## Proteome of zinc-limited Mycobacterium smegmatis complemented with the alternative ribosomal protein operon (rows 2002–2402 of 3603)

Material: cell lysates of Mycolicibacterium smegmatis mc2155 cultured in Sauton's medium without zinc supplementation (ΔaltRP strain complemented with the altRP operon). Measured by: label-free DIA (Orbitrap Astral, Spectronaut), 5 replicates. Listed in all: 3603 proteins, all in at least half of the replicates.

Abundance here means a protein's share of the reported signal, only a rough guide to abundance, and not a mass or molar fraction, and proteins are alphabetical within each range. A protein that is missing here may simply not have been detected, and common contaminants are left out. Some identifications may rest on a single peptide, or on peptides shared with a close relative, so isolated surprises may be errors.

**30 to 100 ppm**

| gene name | name |
| --- | --- |
| aac | Aminoglycoside 2'-N-acetyltransferase |
| dacB | Carboxypeptidase DacB |
| MSMEG_0850 | Cullin, a subunit of E3 ubiquitin ligase |
| MSMEG_1097 | Glycosyl transferase, group 2 family protein |
| MSMEG_1380 | Transcriptional regulator |
| MSMEG_1393 | Threonine rich protein |
| MSMEG_1526 | Cutinase |
| MSMEG_1802 | ChaB protein |
| MSMEG_2009 | Regulatory protein GntR, HTH:GntR |
| MSMEG_2074 | AB hydrolase-1 domain-containing protein |
| MSMEG_2492 | D-lactate dehydrogenase |
| MSMEG_2571 | Cupin 2, conserved barrel |
| MSMEG_2623 | Tat (Twin-arginine translocation) pathway signal sequence domain protein |
| MSMEG_2644 | Hydrolase |
| MSMEG_3355 | NmrA-like domain-containing protein |
| MSMEG_3451 | Short-chain dehydrogenase/reductase |
| MSMEG_3604 | Sorbitol utilization protein SOU2 |
| MSMEG_3678 | Uncharacterized protein |
| MSMEG_3688 | Integral membrane protein |
| MSMEG_3798 | Uncharacterized protein |
| MSMEG_3822 | Regulatory protein GntR, HTH |
| MSMEG_3918 | Uncharacterized protein |
| MSMEG_4121 | GntR-family protein transcriptional regulator |
| MSMEG_4215 | Phosphoribosyltransferase |
| MSMEG_4300 | Transcription regulator AmtR |
| MSMEG_4308 | 5'-nucleotidase |
| MSMEG_4313 | Glyoxalase/bleomycin resistance protein/dioxygenase |
| MSMEG_4697 | Uncharacterized protein |
| MSMEG_4714 | MoaC domain protein |
| MSMEG_4745 | ErfK/YbiS/YcfS/YnhG family protein |
| MSMEG_4826 | Acyl-CoA dehydrogenase |
| MSMEG_4972 | Acetyltransferase |
| MSMEG_5220 | Esterase/lipase/thioesterase |
| MSMEG_5345 | Glycosyl hydrolases family protein 16 |
| MSMEG_5388 | Transposase |
| MSMEG_5469 | [ribosomal protein uS5]-alanine N-acetyltransferase |
| MSMEG_5542 | Transcriptional regulator, HTH_3 family protein |
| MSMEG_5691 | DUF3027 domain-containing protein |
| MSMEG_5862 | Short chain dehydrogenase |
| MSMEG_6003 | Coenzyme A transferase, subunit B |
| MSMEG_6099 | Probable conserved transmembrane protein rich in alanine |
| MSMEG_6125 | Transcriptional regulatory protein |
| MSMEG_6521 | Sulfate/thiosulfate import ATP-binding protein CysA 2 |
| MSMEG_6593 | ATP-binding protein |
| MSMEG_6823 | Short-chain dehydrogenase/reductase SDR |
| MSMEG_6929 | Integral membrane protein MviN, putative |
| murI | Glutamate racemase |
| murT | Lipid II isoglutaminyl synthase (glutamine-hydrolyzing) subunit MurT |
| pcaC | 4-carboxymuconolactone decarboxylase domain protein |
| pth | Peptidyl-tRNA hydrolase |
| recX | Regulatory protein RecX |
| sdaA | L-serine dehydratase |
| sigE | ECF RNA polymerase sigma factor SigE |

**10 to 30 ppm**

| gene | protein |
| --- | --- |
| aftC | Alpha-(1->3)-arabinofuranosyltransferase |
| aftD | Alpha-(1->3)-arabinofuranosyltransferase |
| aldR | HTH-type transcriptional regulator AldR |
| bluB | Cob(II)yrinic acid a,c-diamide reductase |
| cysA | Sulfate ABC transporter, ATP-binding protein |
| dinB | DNA polymerase IV |
| dinP | DNA polymerase IV |
| dnaG | DNA primase |
| doc | Toxin Doc |
| dprE2 | Decaprenylphosphoryl-2-keto-beta-D-erythro-pentose reductase |
| eccB1 | ESX-1 secretion system ATPase EccB1 |
| egtA | Glutamate--cysteine ligase EgtA |
| eutC | Ethanolamine ammonia-lyase small subunit |
| fadD19 | Medium/long-chain-fatty-acid--CoA/3-oxocholest-4-en-26-oate--CoA ligase |
| fadD28 | Acyl-CoA synthase |
| folB | 7,8-dihydroneopterin aldolase |
| gabD2 | Putative succinate-semialdehyde dehydrogenase [NADP(+)] |
| glgE | Alpha-1,4-glucan:maltose-1-phosphate maltosyltransferase |
| hisI | Phosphoribosyl-AMP cyclohydrolase |
| hslR | Heat shock protein 15 |
| hypE | Hydrogenase expression/formation protein HypE |
| ilvA | L-threonine dehydratase |
| ispF | 2-C-methyl-D-erythritol 2,4-cyclodiphosphate synthase |
| ksdD | 3-oxosteroid 1-dehydrogenase |
| ksgA | Ribosomal RNA small subunit methyltransferase A |
| lpqB | Lipoprotein LpqB |
| mbtM | Medium/long-chain-fatty-acid--[acyl-carrier-protein] ligase MbtM |
| menJ | Menaquinone reductase |
| metE | 5-methyltetrahydropteroyltriglutamate--homocysteine methyltransferase |
| mfs | Triacylglyceride transporter MSMEG_3069/MSMEI_2992 |
| mgtE | Magnesium transporter MgtE |
| miaA | tRNA dimethylallyltransferase |
| mmpl4a | Mmp14a protein |
| moaC | Cyclic pyranopterin monophosphate synthase |
| mprB | Signal transduction histidine-protein kinase/phosphatase MprB |
| MSMEG_0080 | ESX-1 secretion-associated protein EspH |
| MSMEG_0148 | Transcriptional regulator, TetR family protein |
| MSMEG_0166 | GntR-family protein transcriptional regulator |
| MSMEG_0179 | Transcriptional regulator, GntR family protein |
| MSMEG_0195 | Steroid monooxygenase |
| MSMEG_0262 | Formyl-CoA transferase |
| MSMEG_0272 | Propanediol utilization protein PduA |
| MSMEG_0274 | Uncharacterized protein |
| MSMEG_0285 | Transcriptional regulator TetR family protein |
| MSMEG_0304 | Acyl-CoA synthase |
| MSMEG_0308 | Dihydrofolate reductase |
| MSMEG_0339 | FMN-dependent monooxygenase |
| MSMEG_0366 | Uncharacterized protein |
| MSMEG_0414 | 2-oxoglutarate-dependent ethylene/succinate-forming enzyme |
| MSMEG_0426 | Transcriptional regulator, GntR family protein |
| MSMEG_0429 | Ferric uptake regulator |
| MSMEG_0435 | Allophanate hydrolase subunit 2 |
| MSMEG_0441 | Mycothiol-dependent maleylpyruvate isomerase metal-binding domain-containing protein |
| MSMEG_0503 | DeoR-family protein transcriptional regulator |
| MSMEG_0562 | ABC transporter |
| MSMEG_0596 | Bacterial regulatory protein, GntR family protein |
| MSMEG_0597 | DNA ligase D polymerase domain-containing protein |
| MSMEG_0599 | Acyl-CoA synthase |
| MSMEG_0608 | Glyoxalase family protein |
| MSMEG_0638 | Conserved hypothetical proline and threonine rich protein |
| MSMEG_0665 | Sarcosine oxidase subunit beta, putative |
| MSMEG_0719 | nitric oxide dioxygenase |
| MSMEG_0758 | Peptidase M50 |
| MSMEG_0762 | Cytochrome P450 FAS1 |
| MSMEG_0771 | Oxidoreductase YqjQ |
| MSMEG_0773 | Acetyltransferase |
| MSMEG_0787 | Bacterial extracellular solute-binding protein, family protein 3 |
| MSMEG_0790 | Hydrolase, NUDIX family protein |
| MSMEG_0795 | ABC transporter ATP-binding protein |
| MSMEG_0810 | Pyrimidine permease RutG |
| MSMEG_0828 | Immunogenic protein MPT63 |
| MSMEG_0830 | Acetyltransferase, gnat family protein |
| MSMEG_0838 | AsnC-family protein transcriptional regulator |
| MSMEG_0839 | ATP-dependent protease La (LON) domain subfamily protein |
| MSMEG_0840 | Transmembrane protein |
| MSMEG_0842 | Uncharacterized protein |
| MSMEG_0847 | NADH-ubiquinone/plastoquinone oxidoreductase chain 4l family protein |
| MSMEG_0863 | Short chain dehydrogenase |
| MSMEG_0878 | Transcriptional regulator |
| MSMEG_0895 | Bacterial regulatory protein, GntR family protein |
| MSMEG_0916 | Transcriptional regulator, TetR family protein |
| MSMEG_0920 | Transmembrane protein |
| MSMEG_0923 | DUF2993 domain-containing protein |
| MSMEG_0926 | DUF2505 domain-containing protein |
| MSMEG_0927 | DUF2505 domain-containing protein |
| MSMEG_0942 | DAGKc domain-containing protein |
| MSMEG_0947 | Acyltransferase |
| MSMEG_0951 | Glutaredoxin 2 |
| MSMEG_0970 | Phosphoglycerate mutase family protein |
| MSMEG_0971 | Thioredoxin domain-containing protein |
| MSMEG_0989 | Uncharacterized protein |
| MSMEG_1015 | Transcriptional regulator, TetR family protein |
| MSMEG_1042 | Intersectin-EH binding protein Ibp1 |
| MSMEG_1074 | Polysaccharide deacetylase |
| MSMEG_1139 | Transcription regulator |
| MSMEG_1205 | Cyclopropane-fatty-acyl-phospholipid synthase 1 |
| MSMEG_1247 | DUF3320 domain-containing protein |
| MSMEG_1260 | Tellurite resistance protein |
| MSMEG_1286 | Sulfatase family protein |
| MSMEG_1288 | UvrD-like helicase C-terminal domain-containing protein |
| MSMEG_1330 | MarR-family protein transcriptional regulator |
| MSMEG_1352 | Hydrolase, alpha/beta fold family protein |
| MSMEG_1384 | (S)-ureidoglycine aminohydrolase cupin domain-containing protein |
| MSMEG_1451 | Arylsulfatase |
| MSMEG_1452 | Sulfatase-modifying factor 1 |
| MSMEG_1481 | Putative S-adenosyl-L-methionine-dependent methyltransferase MSMEG_1481/MSMEI_1445 |
| MSMEG_1492 | Transcriptional regulator, MarR family protein |
| MSMEG_1565 | Transcriptional regulator, TetR family protein |
| MSMEG_1576 | Alpha/beta hydrolase fold |
| MSMEG_1594 | Enoyl-CoA hydratase domain-containing protein 3, mitochondrial |
| MSMEG_1599 | RNA polymerase sigma-70 factor |
| MSMEG_1611 | Transcriptional regulator, TetR family protein, putative |
| MSMEG_1643 | PQQ enzyme repeat |
| MSMEG_1671 | Succinate dehydrogenase hydrophobic membrane anchor protein SdhD |
| MSMEG_1708 | Ribose operon repressor, putative |
| MSMEG_1740 | Dehydrogenase/reductase SDR family protein member 4 |
| MSMEG_1764 | L-lysine 6-transaminase |
| MSMEG_1790 | Rho termination factor N-terminal domain-containing protein |
| MSMEG_1826 | dTDP-RhA:a-D-GlcNAc-diphosphoryl polyprenol, a-3-L-rhamnosyl transferase |
| MSMEG_1869 | SseB protein N-terminal domain-containing protein |
| MSMEG_1902 | Transcriptional regulator |
| MSMEG_1905 | Acyl-CoA dehydrogenase protein |
| MSMEG_1943 | DNA 3'-5' helicase |
| MSMEG_2064 | Two-component system response regulator |
| MSMEG_2065 | YceI like family protein |
| MSMEG_2125 | Glycerol operon regulatory protein |
| MSMEG_2142 | Gp36 protein |
| MSMEG_2176 | Peptidyl-tRNA hydrolase |
| MSMEG_2225 | Transcriptional regulator, TetR family protein |
| MSMEG_2227 | Carnitinyl-CoA dehydratase |
| MSMEG_2350 | Probable S-adenosylmethionine-dependent methyltransferase MSMEG_2350/MSMEI_2290 |
| MSMEG_2371 | Low molecular weight protein antigen 6 |
| MSMEG_2381 | Peptidase S9 prolyl oligopeptidase catalytic domain-containing protein |
| MSMEG_2409 | Alpha/beta hydrolase fold family protein |
| MSMEG_2433 | D-alanyl-D-alanine carboxypeptidase |
| MSMEG_2467 | dihydrolipoyllysine-residue succinyltransferase |
| MSMEG_2489 | Transcriptional regulator, GntR family protein, putative |
| MSMEG_2497 | Amidase family protein |
| MSMEG_2585 | DUF1707 domain-containing protein |
| MSMEG_2661 | DUF306 domain-containing protein |
| MSMEG_2764 | Probable conserved alanine rich transmembrane protein |
| MSMEG_2768 | OB-fold nucleic acid binding domain protein |
| MSMEG_2777 | Alpha/beta hydrolase fold |
| MSMEG_2778 | Ribonuclease D |
| MSMEG_2794 | Transcriptional regulator, GntR family protein |
| MSMEG_2826 | PIN like domain-containing protein |
| MSMEG_2867 | 3-ketosteroid dehydrogenase |
| MSMEG_2879 | Acyl-CoA dehydrogenase |
| MSMEG_2895 | Short chain oxidoreductase |
| MSMEG_2910 | Transcriptional regulator, GntR family protein |
| MSMEG_2913 | Hydrolase |
| MSMEG_2953 | Ethyl tert-butyl ether degradation EthD |
| MSMEG_2971 | Regulatory protein |
| MSMEG_2975 | Metallo-beta-lactamase family protein |
| MSMEG_3016 | Transglutaminase-like domain-containing protein |
| MSMEG_3039 | Monooxygenase |
| MSMEG_3063 | LemA protein |
| MSMEG_3074 | Low molecular weight protein antigen 6 PH domain-containing protein |
| MSMEG_3117 | Cytochrome aa3 controlling protein |
| MSMEG_3139 | Enoyl-CoA hydratase/isomerase |
| MSMEG_3181 | Polyketide cyclase / dehydrase and lipid transport |
| MSMEG_3198 | Hydrolase, NUDIX family protein |
| MSMEG_3216 | thioredoxin-dependent peroxiredoxin |
| MSMEG_3218 | Trp region conserved hypothetical membrane protein |
| MSMEG_3228 | Acyl-CoA thioesterase II |
| MSMEG_3237 | ATP-binding protein |
| MSMEG_3260 | LysR-family protein transcriptional regulator |
| MSMEG_3284 | Transcriptional regulator, MarR family protein |
| MSMEG_3287 | Hydrolase, alpha/beta fold family protein |
| MSMEG_3300 | Oxidoreductase, Gfo/Idh/MocA family protein |
| MSMEG_3303 | Carboxylic ester hydrolase |
| MSMEG_3304 | Succinate semialdehyde dehydrogenase |
| MSMEG_3335 | Transcriptional regulator, IclR family protein, putative |
| MSMEG_3346 | Hydroxyacid aldolase |
| MSMEG_3363 | Regulatory protein, TetR |
| MSMEG_3375 | Alcohol dehydrogenase |
| MSMEG_3395 | Short chain dehydrogenase |
| MSMEG_3407 | Epoxide hydrolase |
| MSMEG_3425 | TetR-family protein transcriptional regulator |
| MSMEG_3443 | Uncharacterized protein |
| MSMEG_3471 | GTP cyclohydrolase |
| MSMEG_3496 | MmpL4 protein |
| MSMEG_3500 | Peroxide stress protein YaaA |
| MSMEG_3514 | Uncharacterized protein |
| MSMEG_3527 | HTH-type transcriptional regulator |
| MSMEG_3560 | VOC domain-containing protein |
| MSMEG_3566 | FadD16 protein |
| MSMEG_3636 | Ferric iron-binding periplasmic protein of ABC transporter |
| MSMEG_3683 | Uncharacterized protein |
| MSMEG_3790 | RNA methyltransferase, TrmH family protein |
| MSMEG_3806 | Winged helix DNA-binding domain-containing protein |
| MSMEG_3809 | Luciferase-like domain-containing protein |
| MSMEG_3810 | Hydrolase |
| MSMEG_3851 | LppI protein |
| MSMEG_3855 | Lipoprotein |
| MSMEG_3907 | RecB family protein exonuclease |
| MSMEG_3950 | Universal stress protein MSMEG_3950/MSMEI_3859 |
| MSMEG_3988 | Transcriptional regulator, AsnC family protein |
| MSMEG_4036 | Crotonobetaine/carnitine-CoA ligase |
| MSMEG_4056 | Conserved secreted protein |
| MSMEG_4079 | Hydrolase |
| MSMEG_4115 | 3-hydroxybutyryl-CoA dehydrogenase |
| MSMEG_4142 | Transcriptional repressor, TetR family protein, putative |
| MSMEG_4162 | Dihydrodipicolinate synthase family protein |
| MSMEG_4260 | Probable cytochrome c oxidase subunit 3 |
| MSMEG_4268 | cytochrome-c oxidase |
| MSMEG_4361 | DUF1918 domain-containing protein |
| MSMEG_4455 | Beta-lactamase |
| MSMEG_4475 | LppP protein |
| MSMEG_4492 | amidase |
| MSMEG_4539 | Alkanesulfonate monooxygenase |
| MSMEG_4577 | DegV family protein |
| MSMEG_4595 | Probable serine/threonine-protein kinase PknH, putative |
| MSMEG_4703 | Glycerol-3-phosphate acyltransferase |
| MSMEG_4708 | Methyltransferase |
| MSMEG_4719 | Peptidase S9, prolyl oligopeptidase |
| MSMEG_4765 | Transcriptional regulator, MerR family protein |
| MSMEG_4779 | Probable regulatory protein |
| MSMEG_4798 | L-carnitine dehydratase/bile acid-inducible protein F |
| MSMEG_4828 | Alcohol dehydrogenase, zinc-binding |
| MSMEG_5025 | Transcriptional regulator |
| MSMEG_5026 | HNH nuclease domain-containing protein |
| MSMEG_5044 | ATPase |
| MSMEG_5066 | Integral membrane protein |
| MSMEG_5088 | Tetratricopeptide repeat family protein |
| MSMEG_5116 | DUF309 domain-containing protein |
| MSMEG_5117 | proline dehydrogenase |
| MSMEG_5118 | Nudix hydrolase |
| MSMEG_5163 | ABC proline/glycine betaine family protein transporter, periplasmic ligand binding protein |
| MSMEG_5172 | Pyridoxamine 5'-phosphate oxidase family protein |
| MSMEG_5179 | DoxX subfamily protein, putative |
| MSMEG_5187 | Multidrug efflux pump Tap |
| MSMEG_5189 | Oxidoreductase |
| MSMEG_5213 | Guanylate cyclase |
| MSMEG_5218 | Ester cyclase |
| MSMEG_5219 | Riboflavin biosynthesis protein RibD C-domain protein |
| MSMEG_5223 | DUF6542 domain-containing protein |
| MSMEG_5236 | Dienelactone hydrolase family protein |
| MSMEG_5257 | Channel protein, hemolysin III family protein |
| MSMEG_5260 | Secreted protein |
| MSMEG_5268 | Integral membrane protein |
| MSMEG_5283 | Hydrolase, CocE/NonD family protein |
| MSMEG_5315 | N-acetylmuramoyl-L-alanine amidase |
| MSMEG_5340 | TetR-family protein transcriptional regulator |
| MSMEG_5352 | N-acetyltransferase domain-containing protein |
| MSMEG_5355 | Uncharacterized protein |
| MSMEG_5400 | Pyridine nucleotide-disulfide oxidoreductase domain-containing protein 2 |
| MSMEG_5414 | Septum formation initiator subfamily protein, putative |
| MSMEG_5424 | Transcriptional regulator, TetR family protein |
| MSMEG_5447 | Polyprenol-phosphate-mannose--protein mannosyltransferase |
| MSMEG_5495 | Enoyl-CoA hydratase |
| MSMEG_5513 | non-specific serine/threonine protein kinase |
| MSMEG_5521 | Acetyl-CoA acetyltransferase |
| MSMEG_5566 | Transcriptional regulator |
| MSMEG_5571 | ABC transporter ATP-binding protein |
| MSMEG_5577 | Fructokinase |
| MSMEG_5594 | Ferredoxin-dependent glutamate synthase |
| MSMEG_5601 | Uncharacterized protein |
| MSMEG_5608 | Acetyl-CoA acetyltransferase |
| MSMEG_5615 | DUF985 domain-containing protein |
| MSMEG_5645 | ABC transporter domain-containing protein |
| MSMEG_5660 | ABC transporter ATP-binding protein |
| MSMEG_5674 | Membrane transport protein |
| MSMEG_5694 | DUF2771 domain-containing protein |
| MSMEG_5766 | DUF732 domain-containing protein |
| MSMEG_5788 | Integral membrane protein |
| MSMEG_5835 | KsdD-like steroid dehydrogenase MSMEG_5835 |
| MSMEG_5854 | Transcriptional regulator, TetR family protein |
| MSMEG_5885 | Short chain dehydrogenase |
| MSMEG_5890 | Uncharacterized protein |
| MSMEG_5894 | Mammalian cell entry protein |
| MSMEG_5920 | FMN-dependent monooxygenase |
| MSMEG_5922 | Lipid-transfer protein |
| MSMEG_5923 | Acetyl-CoA acetyltransferase |
| MSMEG_5932 | DUF1214 domain-containing protein |
| MSMEG_5936 | Haemophore haem-binding domain-containing protein |
| MSMEG_6015 | Acyl-CoA dehydrogenase |
| MSMEG_6017 | Aminotransferase |
| MSMEG_6020 | D-xylose-binding periplasmic protein |
| MSMEG_6031 | Putative short-chain type dehydrogenase/reductase MSMEG_6031/MSMEI_5872 |
| MSMEG_6038 | Pigment production hydroxylase |
| MSMEG_6071 | Metallo-beta-lactamase superfamily protein |
| MSMEG_6078 | LpqE protein |
| MSMEG_6085 | Hydrolase, alpha/beta hydrolase fold family protein |
| MSMEG_6088 | Phosphoglycerate mutase |
| MSMEG_6109 | LpqG protein |
| MSMEG_6112 | Hydrolase |
| MSMEG_6128 | Two-component system response regulator |
| MSMEG_6130 | histidine kinase |
| MSMEG_6131 | Magnesium or manganese-dependent protein phosphatase |
| MSMEG_6182 | Transmembrane protein |
| MSMEG_6183 | Serine protease |
| MSMEG_6210 | Phosphodiesterase |
| MSMEG_6218 | Secreted protein |
| MSMEG_6234 | CBS domain pair protein |
| MSMEG_6244 | TetR-family protein transcriptional regulator |
| MSMEG_6251 | PknH-like extracellular domain-containing protein |
| MSMEG_6283 | FAD binding domain protein |
| MSMEG_6300 | Transcriptional regulator, GntR family protein |
| MSMEG_6312 | Cytochrome P450 107B1 |
| MSMEG_6320 | Diol dehydrase gamma subunit |
| MSMEG_6321 | Glycerol dehydratase large subunit |
| MSMEG_6369 | O-antigen export system, permease protein |
| MSMEG_6381 | DUF1023 domain-containing protein |
| MSMEG_6383 | Transcription regulator FurA |
| MSMEG_6400 | Probable conserved transmembrane protein |
| MSMEG_6450 | Secreted protein |
| MSMEG_6464 | Thioesterase domain-containing protein |
| MSMEG_6475 | SnoaL-like domain-containing protein |
| MSMEG_6499 | DUF427 domain-containing protein |
| MSMEG_6506 | nicotinamidase |
| MSMEG_6526 | Pyridoxamine 5'-phosphate oxidase family protein |
| MSMEG_6541 | Anti-sigma factor antagonist |
| MSMEG_6557 | Dehydrogenase |
| MSMEG_6673 | amidase |
| MSMEG_6683 | Probable peroxiredoxin, putative |
| MSMEG_6705 | Regulatory protein |
| MSMEG_6720 | Epoxide hydrolase |
| MSMEG_6725 | ABC transporter, ATP-binding protein |
| MSMEG_6738 | Probable transcriptional regulator YdhC |
| MSMEG_6749 | Zinc-ribbon 15 domain-containing protein |
| MSMEG_6802 | ABC transporter ATP-binding protein |
| MSMEG_6807 | Transcriptional regulator, TetR family protein |
| MSMEG_6814 | Helix-turn-helix, Fis-type |
| MSMEG_6862 | Transcription regulator |
| MSMEG_6903 | Transcriptional regulator, PadR family protein |
| MSMEG_6922 | Transporter, major facilitator family protein |
| MSMEG_6928 | Secreted protein |
| mtrB | Sensor histidine kinase MtrB |
| nrdR | Transcriptional repressor NrdR |
| pbpA | Peptidoglycan D,D-transpeptidase PbpA |
| pknA | non-specific serine/threonine protein kinase |
| potA | Spermidine/putrescine import ATP-binding protein PotA |
| prmC | Release factor glutamine methyltransferase |
| pstS | Phosphate-binding protein |
| rhaI | L-rhamnose isomerase |
| ribH | 6,7-dimethyl-8-ribityllumazine synthase |
| rlmN | Probable dual-specificity RNA methyltransferase RlmN |
| rmlC | dTDP-4-dehydrorhamnose 3,5-epimerase |
| rnpA | Ribonuclease P protein component |
| rpe | Ribulose-phosphate 3-epimerase |
| rsmI | Ribosomal RNA small subunit methyltransferase I |
| sap | Sigma associated protein |
| sdhC | Succinate dehydrogenase, cytochrome b556 subunit |
| secF | Protein-export membrane protein SecF |
| trmD | tRNA (guanine-N(1)-)-methyltransferase |
| ureG | Urease accessory protein UreG |
| vapB | Antitoxin VapB |